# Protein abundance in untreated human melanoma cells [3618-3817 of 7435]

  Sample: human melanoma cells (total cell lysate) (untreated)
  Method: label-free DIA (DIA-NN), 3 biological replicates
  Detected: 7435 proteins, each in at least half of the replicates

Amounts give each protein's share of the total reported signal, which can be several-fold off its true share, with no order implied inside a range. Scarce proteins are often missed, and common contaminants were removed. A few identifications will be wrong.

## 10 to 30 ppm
  ABHD16A
  ACIN1
  ADD2
  ADNP
  AGPS
  AGTRAP
  AMZ2
  ANAPC4
  ANKHD1
  ARID1B
  ARMCX3
  ASF1B
  ASPM
  ATG101
  ATG2B
  ATP1A3
  ATP2B1
  ATP6AP2
  ATRIP
  BLOC1S1
  BRIX1
  BUD23
  C11orf54
  CALB2
  CAVIN3
  CBX5
  CDH2
  CDK2AP1
  CDK5RAP2
  CFAP298
  CHCHD5
  CHLSN
  CHMP6
  CLPB
  CLPX
  CMTM3
  CRACR2A
  CSNK1G2/CSNK1G1/CSNK1G3
  CTSS
  CYTH3
  DDX18
  DDX3Y
  DDX50
  DHX30
  DIMT1
  DMAP1
  DOCK4
  DPH2
  DPM3
  DTNBP1
  DXO
  EARS2
  EIF2AK4
  ELF1
  ENG
  ERF
  ERO1B
  F2R
  FARP1
  GALT
  GEMIN2
  GJB1
  GMEB1
  GPR155
  GPRC5A
  GRB10
  GTF2H3
  GTF2H5
  GTPBP4
  GYG2
  HERC4
  HIRIP3
  HOOK1
  HSPA13
  HSPG2
  HTRA2
  IFIT2
  INTS4
  IPO13
  IQGAP2
  KAT8
  KCMF1
  KDM2A
  KDM5C
  KIF13A
  KIF21A
  LAMTOR3
  LEF1
  LLGL1
  LMF2
  LRWD1
  MAGI1
  MAP7D1
  MCCC1
  MEA1
  MED20
  Mgu
  MMUT
  MNDA
  MRPL45
  MYO6
  NAA35
  NADSYN1
  NAXD
  NCAPD3
  NDUFAF2
  NDUFS3
  NFKBIB
  NFS1
  NOL12
  NOP14
  NOTCH2
  NUMB
  ORC5
  OSTF1
  P4HA2
  PAXBP1
  PBRM1
  PBXIP1
  PEG10
  PFKFB3
  PFKFB4
  PHF23
  PIP4K2B
  PIP5K1A
  PLEKHA5
  PLS1
  PNPLA6
  PRNP
  PRPF39
  PRUNE1
  PTAR1
  RAB11FIP1
  RABEP2
  RAD17
  RIDA
  RMC1
  RNGTT
  RUFY3
  RXRA/RXRB/RXRG
  SAFB2
  SDE2
  SEMA3B
  SEPTIN3
  SLC12A6/SLC12A4
  SLC17A5
  SLC27A4
  SLC35A4
  SLC49A4
  SMG9
  SNTB1
  SOX6
  SRFBP1
  SRPK1
  SRRM1
  STK11IP
  STK35
  STX8
  SUGP2
  SUPT7L
  SVIP
  TBC1D10B
  TBCEL
  TBL3
  TDG
  TFIP11
  TGFB1
  TGFBI
  TGFBRAP1
  THG1L
  TIMP1
  TMEM214
  TOE1
  TOMM40
  TRAPPC6B
  TRIAP1
  TRIM5
  TRIP10
  TSEN54
  TSPO
  TST
  TTC5
  TUSC2
  UBE2G1
  UBE4A
  UNC119B
  UPF3B
  UQCRC2
  USP34
  USP4
  VTI1B
  WASH6P
  WDR41
  WDR91
  WIPI1
  WWP2
  YIF1B
  YTHDC2
  ZC3H4
  ZGPAT